== Shcbp1l (Testicular spindle-associated protein SHCBP1L), Mus musculus ==

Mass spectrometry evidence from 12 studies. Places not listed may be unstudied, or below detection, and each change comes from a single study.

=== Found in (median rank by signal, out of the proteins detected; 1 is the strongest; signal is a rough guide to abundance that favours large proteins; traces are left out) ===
round spermatids | rank 110 of 6100 (2 studies, 110 to 120)
testis | rank 390 of 5500 (8 studies, middle half 220 to 1300)

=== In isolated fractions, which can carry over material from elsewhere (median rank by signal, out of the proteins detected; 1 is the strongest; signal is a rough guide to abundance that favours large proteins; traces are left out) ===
testis, 80S ribosomes | rank 270 of 1400 (1 study)

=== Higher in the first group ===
zygotene vs leptotene spermatocytes [sorted male germ cells from mouse testis]: 2.9× (n=3)
early diplotene vs late pachytene spermatocytes [sorted male germ cells from mouse testis]: 1.8× (n=3)

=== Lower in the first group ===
NHWD870 (4 mg/kg, 3 weeks) vs untreated [testis of six-week-old male C57 mice]: 1.4× (n=3)